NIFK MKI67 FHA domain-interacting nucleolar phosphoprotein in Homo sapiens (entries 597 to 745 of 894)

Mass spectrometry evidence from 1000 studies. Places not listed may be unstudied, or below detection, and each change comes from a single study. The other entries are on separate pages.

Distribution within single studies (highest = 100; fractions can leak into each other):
  SU.86.86 cells 100, KYSE-270 cells 97, TT cells 52, COR-L24 cells 34
  HCT116 cells 100, U2OS cells 81, HEK293T cells 73, RPE1 cells 54
  HepG2 cells 100, HuH-6 cells 91, HuH-1 cells 78, HLF cells 78, down to SNU-387 cells 26
  MIA PaCa-2 cells 100, SW1990 cells 85, PANC-1 cells 73, AsPC-1 cells 53, down to Panc 10.05 cells 26
  RKO cells 100, MCF7 cells 72, K562 cells 70, U2OS cells 70, down to GAMG cells 14
  HepG2 cells 100, Huh-6 cells 91, HuH-1 cells 78, HLF cells 77, down to SNU-387 cells 26
  JHOC-5 cells 100, ES-2 cells 89, IGROV1 cells 79, A2780 cells 69, down to KURAMOCHI cells 33
  fractions of neural stem cells: nucleus 100, cytosol 44, whole 39
  K562 cells 100, NOMO-1 cells 64, MOLM-16 cells 50
  MCF10A cells 100, MDA-MB-231 cells 43, BT-549 cells 43
  fractions of HEK293T cells: microsomes 100, REEP5-positive ER membrane vesicles 27, whole 24

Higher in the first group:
  EBV infection (2 days) vs uninfected [primary B cells isolated from human peripheral blood and cultured]: 2x (n=3)
  EBV infection (4 days) vs uninfected [primary B cells isolated from human peripheral blood and cultured]: 1.8x (n=3)
  EBV infection (7 days) vs uninfected [primary B cells isolated from human peripheral blood and cultured]: 1.6x (n=3)
  EBV infection (14 days) vs uninfected [primary B cells isolated from human peripheral blood and cultured]: 1.3x (n=3)
  triple-negative breast tumor vs matched adjacent non-tumor tissue [surgically resected breast tissue from patients with triple-negative breast cancer]: 3.3x (n=9)
  DZNep vs vehicle, SARS-CoV-2 infected [primary normal human bronchial epithelial cells (NHBE) grown in culture]: 2x (n=6)
  TNFa-mix vs untreated [human Caco-2 cells]: 1.8x (n=6)
  primary colorectal carcinoma vs normal adjacent mucosa [colon tissue of patients with metastatic colorectal cancer]: 2.3x (n=4)
  colorectal cancer tumor vs adjacent normal tissue [colon tissue from colorectal cancer patients]: 2x (n=45)
  invasive carcinoma vs FOXJ1-negative epithelium [laser-microdissected epithelial cells from human fallopian tube lesions and high-grade serous carcinoma]: 1.9x (n=6)
  narciclasine (24 h) vs DMSO [human HMC3 microglial cells]: 1.6x (n=3)
  MERS-CoV infection (24 h) vs mock [human Huh7 hepatoma cells]: 1.3x (n=3)
  poliovirus (3 h) vs mock [polysomes isolated from human Huh7 cells]: 2.9x (n=3)
  poliovirus (4 h) vs mock [polysomes isolated from human Huh7 cells]: 3.9x (n=3)
  iPSC 201B7 vs parental dermal fibroblasts [human induced pluripotent stem cells 201B7 vs human dermal fibroblasts HDF1388 in culture]: 3.5x (n=3)
  passage 0 vs day 17 of differentiation [human induced pluripotent stem cells differentiated into keratinocytes in culture]: 1.9x (n=5)
  hepatocellular carcinoma tumor vs adjacent non-tumorous liver [immune cell-depleted cell pellets (tumor, hepatocyte and stromal cells) from liver tissue of patients with hepatocellular carcinoma]: 1.6x (n=29)
  lung tumor vs normal tumor-adjacent tissue [lung tissue of non-small cell lung cancer patients]: 1.6x (n=25)
  stimulation (anti-CD3/CD28, IL-12, IL-18, 18 h) vs IL-2 only [IL-2 expanded human MAIT cells isolated from blood and cultured]: 1.8x (n=4)
  FGF4 (24 h) vs control [human MCF-7 breast cancer cells]: 1.6x (n=3)
  IFNγ (250 U/ml, 48 h) vs untreated [human MD55A3 melanoma cells]: 2.2x (n=2)
  CPYPP (10 µM, 24 h) vs untreated [human MDA-MB-435 cells]: 3.9x (n=2)
  doxycycline-induced CTTN knockdown vs uninduced [Mel-167 circulating melanoma tumor cell line with doxycycline-inducible CTTN shRNA]: 1.7x (n=3)
  JPH203 vs untreated [human MIA PaCa-2 pancreatic cancer cells]: 1.3x (n=3)
  day 10 vs day 1 of differentiation, without IGF1 [primary human myotubes differentiated in culture from skeletal muscle myoblasts in serum-free medium]: 1.6x (n=4)
  doxycycline-induced CDS2 knockout vs DMSO vehicle [human OMM2.5 uveal melanoma cells expressing Cas9 with a doxycycline-inducible CDS2 sgRNA]: 1.4x (n=3)
  signet ring carcinoma cells vs non-cancerous epithelial cells [laser-microdissected cells from formalin-fixed prostate tissue of a patient with signet ring cell carcinoma]: 2x (n=3)
  12 h after enzymatic dissociation vs undissociated monolayer [human induced pluripotent stem cell-derived retinal pigment epithelium monolayers]: 1.8x (n=3)
  48 h after enzymatic dissociation vs undissociated monolayer [human induced pluripotent stem cell-derived retinal pigment epithelium monolayers]: 1.5x (n=3)
  10 µM TBBPA vs DMSO (8 days) [in vitro differentiated human SGBS adipocytes]: 1.5x (n=4)
  chronic vs acute stimulation at day 6 [in vitro stimulated primary human T cells]: 2x (n=3)
  TBXT-inhibiting DARPin D4 vs control DARPin E3_5, both with non-targeting sgRNA [human UM-Chor1 chordoma cells expressing Cas9]: 2x (n=3)
  TBXT-inhibiting DARPin D4 vs control DARPin E3_5, both with IGFBP3 knockout [human UM-Chor1 chordoma cells expressing Cas9]: 1.8x (n=3)

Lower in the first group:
  22Rv1 prostate cancer cells vs benign RWPE-1 cells, both in MEM [human 22Rv1 prostate cancer cells vs human RWPE-1 benign prostate epithelial cells]: 4.5x (n=3)
  interferon alpha (500 U/mL, 16 h) vs untreated, in eGFP-expressing cells [human A549 cells with doxycycline-induced expression of a V5-tagged protein]: 2.2x (n=3)
  osteogenic induction for 14 days vs growth medium (day 0), mock control cells [human ASC/TERT1 adipose-derived mesenchymal stem cells carrying an empty vector]: 1.6x (n=3)
  osteogenic induction for 14 days vs growth medium (day 0), control shRNA cells [human ASC/TERT1 adipose-derived mesenchymal stem cells carrying a control shRNA vector]: 2.3x (n=3)
  24 h after induction vs uninduced, both DMSO vehicle [chromatin fraction of human BLaER1 cells]: 2x (n=3)
  100 uM morphine (48 h) vs untreated [primary human brain microvascular endothelial cells cultured in vitro]: 31x (n=3)
  prototypic OROV BeAn infection vs mock [brain organoids derived from human induced pluripotent stem cells]: 3x (n=3)
  novel reassortant OROV infection vs mock [brain organoids derived from human induced pluripotent stem cells]: 2.5x (n=3)
  SARS-CoV-2 infection vs mock, both vehicle-treated [primary normal human bronchial epithelial cells (NHBE) grown in culture]: 1.6x (n=6)
  BT-549 triple-negative breast cancer cells vs non-tumorigenic MCF-10A cells [human BT-549 breast cancer cells vs human MCF-10A breast epithelial cells]: 2.3x (n=9)
  SARS-CoV-2 infection (24 h) vs mock [human Calu-3 cells]: 1.4x (n=3)
  day 25 vs day 0 of differentiation [human cerebral organoids derived from stem cells]: 1.7x (n=4)
  day 43 vs day 0 of differentiation [human cerebral organoids derived from stem cells]: 2.4x (n=4)
  day 70 vs day 0 of differentiation [human cerebral organoids derived from stem cells]: 2.6x (n=4)
  day 120 vs day 0 of differentiation [human cerebral organoids derived from stem cells]: 2.4x (n=4)
  cortical organoids (IDMA medium) vs undifferentiated iPSCs [10-week cortical organoids differentiated from human induced pluripotent stem cells vs human induced pluripotent stem cells (UCLiOO017-A-1 line)]: 8.6x (n=3)
  cortical organoids (BrainPhys medium) vs undifferentiated iPSCs [10-week cortical organoids differentiated from human induced pluripotent stem cells vs human induced pluripotent stem cells (UCLiOO017-A-1 line)]: 17x (n=3)
  STM METTL3 inhibitor vs DMSO [cultured human cells]: 1.4x (n=4)
  14 days of differentiation (PBS) vs undifferentiated [human neural stem cells differentiated in culture for 14 days vs human neural stem cells in culture]: 2.4x (n=3)
  embryoid bodies vs iPSCs [embryoid bodies differentiated from human hi12 iPSCs vs human hi12 induced pluripotent stem cells]: 1.4x (n=3)
  embryoid body differentiation vs undifferentiated stem cells [embryoid bodies differentiated from human H9 embryonic stem cells vs human H9 embryonic stem cells]: 1.5x (n=3)
  embryoid body differentiation vs undifferentiated stem cells [embryoid bodies differentiated from human HS980 embryonic stem cells vs human HS980 embryonic stem cells]: 1.5x (n=3)
  doxycycline-induced EWSR1-FLI1 knockdown vs untreated [human EW-7 Ewing sarcoma cells with doxycycline-inducible EWSR1-FLI1 shRNA]: 2x (n=3)
  HSV-1 infection 36 h vs 0 h [human gingival fibroblasts cultured in vitro]: 2x (n=3)
  HSV-1 infection 48 h vs 0 h [human gingival fibroblasts cultured in vitro]: 1.7x (n=3)
  HSV-1 infection 72 h vs 0 h [human gingival fibroblasts cultured in vitro]: 1.6x (n=3)
  gefitinib-resistant HCC827/GR vs parental HCC827 [human HCC827 lung adenocarcinoma cells]: 1.6x (n=3)
  TGFB1 (10 ng/mL, 48 h) vs untreated [human HCCLM3 hepatocellular carcinoma cells]: 2x (n=3)
  doxycycline induction of GFP-TDP-43 wild type vs uninduced [human HEK-293 cells with a doxycycline-inducible GFP-TDP-43 wild type transgene]: 1.8x (n=4)
  chronic heat stress 39 °C for 4 days vs 37 °C, Hsp90α knockout [human HEK293T cells]: 1.8x (n=3)
  chronic heat stress 39 °C for 4 days vs 37 °C, Hsp90β knockout [human HEK293T cells]: 1.8x (n=3)
  cysteine-free medium vs complete medium (24 h) [human HEK293T cells]: 1.6x (n=4)
  14 days on 2D polystyrene vs day 0 [CD34-positive hematopoietic stem cells from mobilized peripheral blood of healthy donors, expanded in vitro]: 2.1x (n=4)
  14 days on 3D PDMS scaffolds vs day 0 [CD34-positive hematopoietic stem cells from mobilized peripheral blood of healthy donors, expanded in vitro]: 2.3x (n=4)
  day 11 vs day 7 of culture [human hematopoietic stem cells cultured ex vivo]: 2.1x (n=4)
  day 12 of hepatogenic differentiation vs day 0 undifferentiated [human induced pluripotent stem cells undergoing hepatogenic differentiation]: 3.9x (n=4)
  MVA infection (18 h) vs mock-infected [human HFFF-TERT telomerase-immortalised foreskin fibroblasts]: 2x (n=2)
  ATRA (10 µM, 72 h) vs no ATRA, wild type [human HL-60 cells]: quantified only in WT 72 h (n=2)
  sodium butyrate (0.5 mM, 5 days) vs undifferentiated [human HL-60 clone 15 cells]: 1.6x (n=4)
  sodium butyrate plus IL-5 (5 days) vs undifferentiated [human HL-60 clone 15 cells]: 1.6x (n=4)
  ionizing radiation-induced senescence vs proliferating cells [human hTERT RPE-1 retinal pigment epithelial cells]: 2.1x (n=4)
  day 7 vs day 0 of differentiation [human imBMEP-A immortalized bone marrow erythroid progenitor cells]: 2.8x (n=8)
  induced hepatocytes vs iPSCs, both control [induced hepatocytes differentiated from human iPSCs in culture vs human induced pluripotent stem cells]: 3.1x (n=5)
  Ngn2-induced neurons (18 days) vs hiPSCs [human hiPSC-derived Ngn2-induced neurons vs human hiPSCs]: 4.4x (n=2)
  differentiation time point 10 vs time point 1 [human iPSC-derived NGN2-induced glutamatergic neurons]: 3x (n=2)
  day 1 vs day 0 of neuronal differentiation [H9 human embryonic stem cells differentiating into induced neurons by NGN2 induction]: 1.5x (n=2)
  day 2 vs day 0 of neuronal differentiation [H9 human embryonic stem cells differentiating into induced neurons by NGN2 induction]: 2x (n=2)
  day 4 vs day 0 of neuronal differentiation [H9 human embryonic stem cells differentiating into induced neurons by NGN2 induction]: 1.8x (n=2)
  day 6 vs day 0 of neuronal differentiation [H9 human embryonic stem cells differentiating into induced neurons by NGN2 induction]: 2.1x (n=2); this study has 3 more such comparisons
  day 7 of neuronal induction vs undifferentiated iPSCs [human iPSC-derived cells carrying doxycycline-inducible NGN2, cultured feeder-free]: 3.6x (n=3)
  day 14 of neuronal induction vs undifferentiated iPSCs [human iPSC-derived cells carrying doxycycline-inducible NGN2, cultured feeder-free]: 3.1x (n=3)
  day 60 vs day 5 of maturation, wild type [human iPSC-derived cardiomyocytes]: 4.4x (n=3)
  day 60 vs day 5 of maturation, cTnC D65A mutant [human iPSC-derived cardiomyocytes]: 7.9x (n=3)
  iPSC-derived endothelial cells (day 21) vs undifferentiated iPSCs [human iPSC-derived endothelial cells vs human induced pluripotent stem cells]: 2.5x (n=3)
  day 17 of differentiation vs day 0 [human induced pluripotent stem cells differentiated into keratinocytes in culture]: 4.3x (n=5)
  day 7 of neuronal differentiation vs undifferentiated iPSCs [human KOLF2.1J iPSCs differentiated into neurons in culture]: 2.6x (n=5)
  day 10 of neuronal differentiation vs undifferentiated iPSCs [human KOLF2.1J iPSCs differentiated into neurons in culture]: 3.8x (n=5)
  day 14 of neuronal differentiation vs undifferentiated iPSCs [human KOLF2.1J iPSCs differentiated into neurons in culture]: 4.5x (n=5)
  day 21 of neuronal differentiation vs undifferentiated iPSCs [human KOLF2.1J iPSCs differentiated into neurons in culture]: 5.2x (n=5)
  day 28 of neuronal differentiation vs undifferentiated iPSCs [human KOLF2.1J iPSCs differentiated into neurons in culture]: 8.4x (n=5)
  day 3 vs day 0 of doxycycline-induced NGN3 differentiation [human NGN3-inducible iPSC-derived neurons (NGN3m line) differentiated in culture]: 1.7x (n=3)
  day 5 vs day 0 of doxycycline-induced NGN3 differentiation [human NGN3-inducible iPSC-derived neurons (NGN3m line) differentiated in culture]: 1.6x (n=3)
  day 21 of differentiation vs day 0 iPSCs [human Ff-I01 iPSCs differentiated into hepatocyte-like cells in 2D culture]: 1.5x (n=3)
  PMA vs untreated, in SNORD127-inactivated cells [human K562 cells with SNORD127 gene inactivated]: 1.5x (n=3)
  ATP6V1E1 knockdown vs non-targeting control [lysosomes isolated by Lyso-IP from human K562 CRISPRi cells (total lysosomal extract)]: 2.1x (n=3)
  imatinib vs untreated in K562 [human K562 chronic myeloid leukemia cells and their imatinib-resistant derivative ImR]: 1.3x (n=4)
  LNCaP prostate cancer cells vs benign RWPE-1 cells, both in MEM [human LNCaP prostate cancer cells vs human RWPE-1 benign prostate epithelial cells]: 1.8x (n=3)
  10 nM R1881 vs ethanol vehicle [human LNCaP cells grown in charcoal-stripped serum medium]: 1.5x (n=3)
  day 15 of differentiation vs day 0, wild type [human LUHMES cells differentiated towards neurons in culture]: 5x (n=3)
  TGF-β1 (10 days) vs untreated [human MCF10A cells]: 1.4x (n=2)
  palbociclib (7 days) vs DMSO, in serum-containing medium [human MDA-MB-231 breast cancer cells]: 1.8x (n=2)
  palbociclib (7 days) vs DMSO, serum-free medium for the last 24 h [human MDA-MB-231 breast cancer cells]: 1.5x (n=3)
  Melbourne Medium vs conventional DMEM, both in 2D culture [human MDA-MB-231 breast cancer cells]: 1.5x (n=4)
  actinomycin D (18 h) vs untreated [human MDA-MB-231 breast cancer cells]: quantified only in untreated (n=5)
  BMH-21 (18 h) vs untreated [human MDA-MB-231 breast cancer cells]: 3.5x (n=5)
  MDA-MB-231 triple-negative breast cancer cells vs non-tumorigenic MCF-10A cells [human MDA-MB-231 breast cancer cells vs human MCF-10A breast epithelial cells]: 2.3x (n=9)
  neural progenitor cells vs pluripotent stem cells [neural progenitor cells differentiated from human induced pluripotent stem cells vs human induced pluripotent stem cells]: 2.4x (n=6)
  day 21 neural stem cells vs day 0 iPSCs [3D neural stem cell spheroids derived from human SBAD2 iPSCs by neural induction vs human SBAD2 induced pluripotent stem cells]: 3.9x (n=5)
  wheldone (1 µM, 24 h) vs DMSO [human OV231 ovarian cancer cells]: 1.6x (n=3)
  wheldone (1 µM, 24 h) vs DMSO [human OV81.2 ovarian cancer cells]: 1.5x (n=3)
  wheldone (1 µM, 24 h) vs DMSO [human OVCAR3 ovarian cancer cells]: 1.6x (n=3)
  500 nM brequinar (24 h) vs DMSO [human PaTu-8902 pancreatic cancer cells]: 1.3x (n=3)
  5 uM brequinar (24 h) vs DMSO [human PaTu-8902 pancreatic cancer cells]: 2.2x (n=3)
  500 nM brequinar (7 days) vs DMSO [human PaTu-8902 pancreatic cancer cells]: 2.4x (n=3)
  5 uM brequinar (7 days) vs DMSO [human PaTu-8902 pancreatic cancer cells]: 4.6x (n=3)
  5 uM brequinar (24 h) vs DMSO [human PaTu-8988T pancreatic cancer cells]: 3.1x (n=3)
  PC3 prostate cancer cells vs benign RWPE-1 cells, both in MEM [human PC3 prostate cancer cells vs human RWPE-1 benign prostate epithelial cells]: 2.4x (n=3)
  day 3 vs day 0 of neuronal induction, 2D culture [human ReNcell neural stem cells differentiated into neurons]: 1.7x (n=2)
  day 8 vs day 0 of neuronal induction, 2D culture [human ReNcell neural stem cells differentiated into neurons]: 2x (n=2)
  day 18 vs day 0 of neuronal induction, 2D culture [human ReNcell neural stem cells differentiated into neurons]: 1.9x (n=2)
  day 3 vs day 0 of neuronal induction, 3D culture [human ReNcell neural stem cells differentiated into neurons]: 2x (n=2); this study has 2 more such comparisons
  palbociclib 6 days vs 2 days [human RPE1 cells arrested in G1 with palbociclib]: 1.3x (n=3)
  6 h recovery vs no recovery after 1.75 mM formaldehyde, wild type [DNA-cross-linked proteins purified (PxP) from human RPE1 cells]: 3.3x (n=3)
  CTCF degradation by IAA (48 h) vs untreated [human SEM B-cell acute lymphoblastic leukemia cells carrying an auxin-inducible degron on CTCF]: 1.4x (n=3)
  differentiated vs undifferentiated, wild type [human SH-SY5Y neuroblastoma cells]: 1.6x (n=3)
  retinoic acid in 10% FBS for 6 days vs undifferentiated [human SH-SY5Y neuroblastoma cells]: 2.1x (n=3)
  retinoic acid then retinoic acid plus TPA in 10% FBS for 6 days vs undifferentiated [human SH-SY5Y neuroblastoma cells]: 1.8x (n=3)
  retinoic acid in 3% FBS for 6 days vs undifferentiated [human SH-SY5Y neuroblastoma cells]: 2x (n=3)
  8 days vs 0 min of differentiation [human pluripotent stem cells differentiating into cerebral organoids]: 1.5x (n=4)
  oxaliplatin vs untreated, both with scramble siRNA [human SW620 colorectal cancer cells]: quantified only in siScramble (n=3)
  oxaliplatin vs untreated, both with OGT knockdown [human SW620 colorectal cancer cells]: quantified only in siOGT (n=3)
  PMA-differentiated M0 macrophages vs undifferentiated THP-1 monocytes [PMA-differentiated human THP-1 macrophages vs human THP-1 cells]: 2.2x (n=3)
  prostratin vs untreated [human U1 promonocytic cells latently infected with HIV-1]: 1.3x (n=3)
  DON vs untreated [human U1 promonocytic cells latently infected with HIV-1]: 1.4x (n=3)
  DON plus prostratin vs untreated [human U1 promonocytic cells latently infected with HIV-1]: 1.5x (n=3)